**Proteins in laser-microdissected exocrine pancreas from non-pregnant adult women (formalin-fixed tissue) (1 to 249 of 6742)**

Exocrine pancreas, mostly acinar tissue, was laser-microdissected from formalin-fixed, paraffin-embedded pancreas sections of non-pregnant adult female organ donors. It was collected as a reference alongside islets cut from the same sections. Acinar cells make and secrete the digestive enzymes of pancreatic juice.

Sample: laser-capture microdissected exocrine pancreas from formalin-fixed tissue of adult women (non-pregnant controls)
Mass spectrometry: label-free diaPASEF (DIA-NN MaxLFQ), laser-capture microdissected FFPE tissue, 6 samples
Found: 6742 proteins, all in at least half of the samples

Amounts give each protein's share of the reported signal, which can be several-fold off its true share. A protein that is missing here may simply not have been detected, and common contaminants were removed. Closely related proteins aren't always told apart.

H2AC20/H2AC18 (Histone H2A type 2-C): 1.8%; CPB1 (Carboxypeptidase B): 1.3%; H2BC4 (Histone H2B type 1-C/E/F/G/I): 1.3%; KRT18 (Keratin, type I cytoskeletal 18): 1.2%; H3-3A (Histone H3.3): 1.2%; H4C1 (Histone H4): 1.2%; GP2 (Pancreatic secretory granule membrane major glycoprotein GP2): 0.8%; EEF1A2 (Elongation factor 1-alpha 2): 0.77%; ACTB/ACTG1 (Actin, cytoplasmic 1): 0.74%; PRSS2 (Trypsin-2): 0.72%.
HSPA5 (Endoplasmic reticulum chaperone BiP): 0.71%; CPA1 (Carboxypeptidase A1): 0.62%; KRT8 (Keratin, type II cytoskeletal 8): 0.61%; CTRC (Chymotrypsin-C): 0.53%; P4HB (Protein disulfide-isomerase): 0.51%; GSTA2 (Glutathione S-transferase A2): 0.48%; CPA2 (Carboxypeptidase A2): 0.48%; TMEM97 (Sigma intracellular receptor 2): 0.47%; CTRB2 (Chymotrypsinogen B2): 0.46%; PDIA2 (Protein disulfide-isomerase A2): 0.43%.
RPS27A (Ubiquitin-ribosomal protein eS31 fusion protein): 0.43%; AMY2A (Pancreatic alpha-amylase): 0.42%; H1-4 (Histone H1.4): 0.41%; ALDH1A1 (Aldehyde dehydrogenase 1A1): 0.41%; CEL (Bile salt-activated lipase): 0.4%; KRT19 (Keratin, type I cytoskeletal 19): 0.4%; AMY2B (Alpha-amylase 2B): 0.4%; PNLIP (Pancreatic triacylglycerol lipase): 0.4%; ANXA4 (Annexin A4): 0.39%; HSP90B1 (Endoplasmin): 0.39%.
REG1A (Lithostathine-1-alpha): 0.39%; CELA3A (Chymotrypsin-like elastase family member 3A): 0.38%; HSPA8 (Heat shock cognate 71 kDa protein): 0.38%; PDIA3 (Protein disulfide-isomerase A3): 0.36%; RPS9 (Small ribosomal subunit protein uS4): 0.34%; RPL6 (Large ribosomal subunit protein eL6): 0.33%; EEF2 (Elongation factor 2): 0.33%; COL1A1 (Collagen alpha-1(I) chain): 0.33%; PEBP1 (Phosphatidylethanolamine-binding protein 1): 0.32%; PRSS1 (Serine protease 1): 0.31%.
ANXA5 (Annexin A5): 0.31%; RPL27A (Large ribosomal subunit protein uL15): 0.3%; TUBA4A (Tubulin alpha-4A chain): 0.3%; RPS18 (Small ribosomal subunit protein uS13): 0.3%; PPIB (Peptidyl-prolyl cis-trans isomerase B): 0.29%; GATM (Glycine amidinotransferase, mitochondrial): 0.29%; RPS25 (Small ribosomal subunit protein eS25): 0.29%; RPL10A (Large ribosomal subunit protein uL1): 0.27%; RPS15A (Small ribosomal subunit protein uS8): 0.27%; COL1A2 (Collagen alpha-2(I) chain): 0.27%.
VIM (Vimentin): 0.27%; DDOST (Dolichyl-diphosphooligosaccharide--protein glycosyltransferase 48 kDa subunit): 0.26%; RPL18 (Large ribosomal subunit protein eL18): 0.26%; TUBB (Tubulin beta chain): 0.26%; PRDX4 (Peroxiredoxin-4): 0.25%; RPL13 (Large ribosomal subunit protein eL13): 0.25%; SLC25A5 (ADP/ATP translocase 2): 0.25%; EEF1G (Elongation factor 1-gamma): 0.25%; RPL4 (Large ribosomal subunit protein uL4): 0.24%; SPINK1 (Serine protease inhibitor Kazal-type 1): 0.24%.
HSPE1 (10 kDa heat shock protein, mitochondrial): 0.24%; PNLIPRP2 (Pancreatic lipase-related protein 2): 0.24%; PHGDH (D-3-phosphoglycerate dehydrogenase): 0.24%; CELA2A (Chymotrypsin-like elastase family member 2A): 0.23%; RPL23A (Large ribosomal subunit protein uL23): 0.23%; ANXA2 (Annexin A2): 0.23%; TRAP1 (Heat shock protein 75 kDa, mitochondrial): 0.23%; RPS28 (Small ribosomal subunit protein eS28): 0.23%; RPL3 (Large ribosomal subunit protein uL3): 0.23%; PPIA (Peptidyl-prolyl cis-trans isomerase A): 0.22%.
RACK1 (Small ribosomal subunit protein RACK1): 0.22%; TPM4 (Tropomyosin alpha-4 chain): 0.21%; RPS3 (Small ribosomal subunit protein uS3): 0.21%; RPL22 (Large ribosomal subunit protein eL22): 0.21%; EPHX1 (Epoxide hydrolase 1): 0.21%; RPL8 (Large ribosomal subunit protein uL2): 0.21%; LDHB (L-lactate dehydrogenase B chain): 0.21%; RPSA (Small ribosomal subunit protein uS2): 0.21%; IDH1 (Isocitrate dehydrogenase [NADP] cytoplasmic): 0.2%; PKM (Pyruvate kinase PKM): 0.2%.
MACROH2A1 (Core histone macro-H2A.1): 0.2%; RPL7 (Large ribosomal subunit protein uL30): 0.2%; CELA3B (Chymotrypsin-like elastase family member 3B): 0.2%; MDH2 (Malate dehydrogenase, mitochondrial): 0.2%; HSP90AA1 (Heat shock protein HSP 90-alpha): 0.19%; TUBA1A (Tubulin alpha-1A chain): 0.19%; STT3A (Dolichyl-diphosphooligosaccharide--protein glycosyltransferase subunit STT3A): 0.19%; ATP5F1B (ATP synthase F(1) complex subunit beta, mitochondrial): 0.19%; H1-0 (Histone H1.0): 0.19%; RPS3A (Small ribosomal subunit protein eS1): 0.19%.
RPS8 (Small ribosomal subunit protein eS8): 0.19%; ENO1 (Alpha-enolase): 0.18%; LMNA (Prelamin-A/C): 0.18%; REG1B (Lithostathine-1-beta): 0.18%; PDIA4 (Protein disulfide-isomerase A4): 0.18%; RPL31 (Large ribosomal subunit protein eL31): 0.18%; RPS7 (Small ribosomal subunit protein eS7): 0.18%; HNRNPA2B1 (Heterogeneous nuclear ribonucleoproteins A2/B1): 0.18%; COL6A3 (Collagen alpha-3(VI) chain): 0.18%; RPL12 (Large ribosomal subunit protein uL11): 0.18%.
ALB (Albumin): 0.18%; RPS2 (Small ribosomal subunit protein uS5): 0.18%; MSN (Moesin): 0.17%; RPL18A (Large ribosomal subunit protein eL20): 0.17%; RPN1 (Dolichyl-diphosphooligosaccharide--protein glycosyltransferase subunit 1): 0.17%; LRRC59 (Leucine-rich repeat-containing protein 59): 0.17%; RPS4X (Small ribosomal subunit protein eS4, X isoform): 0.17%; TPI1 (Triosephosphate isomerase): 0.17%; HSPB1 (Heat shock protein beta-1): 0.17%; COL6A1 (Collagen alpha-1(VI) chain): 0.17%.
CUZD1 (CUB and zona pellucida-like domain-containing protein 1): 0.17%; PRDX6 (Peroxiredoxin-6): 0.17%; PRDX2 (Peroxiredoxin-2): 0.16%; CTRL (Chymotrypsin-like protease CTRL-1): 0.16%; TUBB4B (Tubulin beta-4B chain): 0.16%; RPL36 (Large ribosomal subunit protein eL36): 0.16%; SSR4 (Translocon-associated protein subunit delta): 0.16%; RPS14 (Small ribosomal subunit protein uS11): 0.16%; PARK7 (Parkinson disease protein 7): 0.16%; EEF1D (Elongation factor 1-delta): 0.16%.
RPL24 (Large ribosomal subunit protein eL24): 0.16%; RPS16 (Small ribosomal subunit protein uS9): 0.16%; RPL35 (Large ribosomal subunit protein uL29): 0.15%; RPS11 (Small ribosomal subunit protein uS17): 0.15%; RPL35A (Large ribosomal subunit protein eL33): 0.15%; RPL26 (Large ribosomal subunit protein uL24): 0.15%; HBB (Hemoglobin subunit beta): 0.15%; H2BC26 (Histone H2B type 3-B): 0.15%; ACTN4 (Alpha-actinin-4): 0.15%; PDCD4 (Programmed cell death protein 4): 0.15%.
RPL27 (Large ribosomal subunit protein eL27): 0.15%; HSP90AB1 (Heat shock protein HSP 90-beta): 0.15%; MYH9 (Myosin-9): 0.15%; SSR1 (Translocon-associated protein subunit alpha): 0.15%; RRBP1 (Ribosome-binding protein 1): 0.14%; LDHA (L-lactate dehydrogenase A chain): 0.14%; SND1 (Staphylococcal nuclease domain-containing protein 1): 0.14%; DAD1 (Dolichyl-diphosphooligosaccharide--protein glycosyltransferase subunit DAD1): 0.14%; ATP5F1A (ATP synthase F(1) complex subunit alpha, mitochondrial): 0.14%; RPS26 (Small ribosomal subunit protein eS26): 0.14%.
CLTC (Clathrin heavy chain 1): 0.13%; FAU (Ubiquitin-like FUBI-ribosomal protein eS30 fusion protein): 0.13%; RPLP2 (Large ribosomal subunit protein P2): 0.13%; HNRNPC (Heterogeneous nuclear ribonucleoproteins C1/C2): 0.13%; HSPA1A/HSPA1B (Heat shock 70 kDa protein 1A): 0.13%; SRSF3 (Serine/arginine-rich splicing factor 3): 0.13%; TUFM (Elongation factor Tu, mitochondrial): 0.13%; RPS6 (Small ribosomal subunit protein eS6): 0.13%; PRDX5 (Peroxiredoxin-5, mitochondrial): 0.12%; PRDX3 (Thioredoxin-dependent peroxide reductase, mitochondrial): 0.12%.
TKT (Transketolase): 0.12%; COL6A2 (Collagen alpha-2(VI) chain): 0.12%; FKBP11 (Peptidyl-prolyl cis-trans isomerase FKBP11): 0.12%; RPL13A (Large ribosomal subunit protein uL13): 0.12%; PPA1 (Inorganic pyrophosphatase): 0.12%; MYL6 (Myosin light polypeptide 6): 0.12%; CANX (Calnexin): 0.12%; GDI2 (Rab GDP dissociation inhibitor beta): 0.12%; AKR1A1 (Aldo-keto reductase family 1 member A1): 0.12%; GAPDH (Glyceraldehyde-3-phosphate dehydrogenase): 0.12%.
SERPINB6 (Serpin B6): 0.12%; CALM1/CALM2/CALM3 (Calmodulin-1): 0.12%; RPL15 (Large ribosomal subunit protein eL15): 0.12%; PDIA6 (Protein disulfide-isomerase A6): 0.12%; HNRNPU (Heterogeneous nuclear ribonucleoprotein U): 0.12%; ACAT1 (Acetyl-CoA acetyltransferase, mitochondrial): 0.12%; MDH1 (Malate dehydrogenase, cytoplasmic): 0.11%; TAGLN2 (Transgelin-2): 0.11%; RPL7A (Large ribosomal subunit protein eL8): 0.11%; KLK1 (Kallikrein-1): 0.11%.
RPS13 (Small ribosomal subunit protein uS15): 0.11%; DDT (D-dopachrome decarboxylase): 0.11%; RPS19 (Small ribosomal subunit protein eS19): 0.11%; GANAB (Neutral alpha-glucosidase AB): 0.11%; RPN2 (Dolichyl-diphosphooligosaccharide--protein glycosyltransferase subunit 2): 0.11%; EIF4A1 (Eukaryotic initiation factor 4A-I): 0.11%; ARHGDIA (Rho GDP-dissociation inhibitor 1): 0.11%; RAB14 (Ras-related protein Rab-14): 0.11%; SERPINA3 (Alpha-1-antichymotrypsin): 0.1%; SEC61B (Protein transport protein Sec61 subunit beta): 0.1%.
HNRNPD (Heterogeneous nuclear ribonucleoprotein D0): 0.1%; RPLP0 (Large ribosomal subunit protein uL10): 0.1%; SERPINB1 (Leukocyte elastase inhibitor): 0.1%; RPL34 (Large ribosomal subunit protein eL34): 0.1%; RPS20 (Small ribosomal subunit protein uS10): 0.1%; ABAT (4-aminobutyrate aminotransferase, mitochondrial): 0.1%; FKBP2 (Peptidyl-prolyl cis-trans isomerase FKBP2): 0.099%; CALR (Calreticulin): 0.099%; SRM (Spermidine synthase): 0.097%; NCL (Nucleolin): 0.097%.
HSPA9 (Stress-70 protein, mitochondrial): 0.097%; MLEC (Malectin): 0.096%; RPLP1 (Large ribosomal subunit protein P1): 0.096%; SYCN (Syncollin): 0.095%; SLC25A3 (Solute carrier family 25 member 3): 0.095%; PFN1 (Profilin-1): 0.095%; HNRNPA1 (Heterogeneous nuclear ribonucleoprotein A1): 0.095%; APRT (Adenine phosphoribosyltransferase): 0.095%; EEF1B2 (Elongation factor 1-beta): 0.094%; RPL21 (Large ribosomal subunit protein eL21): 0.094%.
COPA (Coatomer subunit alpha): 0.094%; PA2G4 (Proliferation-associated protein 2G4): 0.094%; LMAN1 (Protein ERGIC-53): 0.094%; RAC1 (Ras-related C3 botulinum toxin substrate 1): 0.093%; PSME1 (Proteasome activator complex subunit 1): 0.093%; H3-7 (Histone H3-7): 0.091%; PRSS3 (Trypsin-3): 0.091%; PGK1 (Phosphoglycerate kinase 1): 0.091%; ARF5 (ADP-ribosylation factor 5): 0.091%; RAB1A (Ras-related protein Rab-1A): 0.091%.
COL4A2 (Collagen alpha-2(IV) chain): 0.091%; YWHAE (14-3-3 protein epsilon): 0.09%; PRDX1 (Peroxiredoxin-1): 0.089%; CRYZ (Quinone oxidoreductase): 0.088%; RPS10 (Small ribosomal subunit protein eS10): 0.088%; CTSD (Cathepsin D): 0.088%; RPS5 (Small ribosomal subunit protein uS7): 0.088%; RAB3D (Ras-related protein Rab-3D): 0.088%; RPL28 (Large ribosomal subunit protein eL28): 0.087%; RPL19 (Large ribosomal subunit protein eL19): 0.085%.
MGST2 (Microsomal glutathione S-transferase 2): 0.085%; H2AZ1/H2AZ2 (Histone H2A.Z): 0.084%; HNRNPK (Heterogeneous nuclear ribonucleoprotein K): 0.083%; CLIC1 (Chloride intracellular channel protein 1): 0.083%; HNRNPR (Heterogeneous nuclear ribonucleoprotein R): 0.083%; S100A9 (Protein S100-A9): 0.082%; ALDH1L2 (Mitochondrial 10-formyltetrahydrofolate dehydrogenase): 0.082%; H2AC21 (Histone H2A type 2-B): 0.081%; HADHB (Trifunctional enzyme subunit beta, mitochondrial): 0.081%; SFPQ (Splicing factor, proline- and glutamine-rich): 0.08%.
RPL14 (Large ribosomal subunit protein eL14): 0.08%; RPL9 (Large ribosomal subunit protein uL6): 0.079%; SRSF6 (Serine/arginine-rich splicing factor 6): 0.078%; RPL39/RPL39P5 (Large ribosomal subunit protein eL39): 0.078%; PGRMC2 (Membrane-associated progesterone receptor component 2): 0.078%; DDX39B (Spliceosome RNA helicase DDX39B): 0.078%; YWHAB (14-3-3 protein beta/alpha): 0.076%; CNDP2 (Cytosolic non-specific dipeptidase): 0.076%; NME1 (Nucleoside diphosphate kinase A): 0.076%; GOT2 (Aspartate aminotransferase, mitochondrial): 0.075%.
HSPD1 (60 kDa heat shock protein, mitochondrial): 0.075%; PSMA1 (Proteasome subunit alpha type-1): 0.074%; RPL17 (Large ribosomal subunit protein uL22): 0.074%; RHOA (Transforming protein RhoA): 0.074%; VAT1 (Synaptic vesicle membrane protein VAT-1 homolog): 0.074%; IMPA2 (Inositol monophosphatase 2): 0.074%; ATP1A1 (Sodium/potassium-transporting ATPase subunit alpha-1): 0.074%; GSTO1 (Glutathione S-transferase omega-1): 0.073%; INS-IGF2/INS (Insulin, isoform 2): 0.073%.

Digestive zymogens and enzymes rank high, including carboxypeptidases B1, A1 and A2, trypsin-2, chymotrypsin-C, chymotrypsinogen B2, amylases, bile salt-activated lipase and pancreatic lipase. The zymogen granule membrane glycoprotein GP2 and lithostathine are also prominent. ER folding proteins such as BiP, PDIA2 and P4HB reflect the heavy secretory load of acinar cells. Keratin 19 points to some ductal cells in the captured tissue.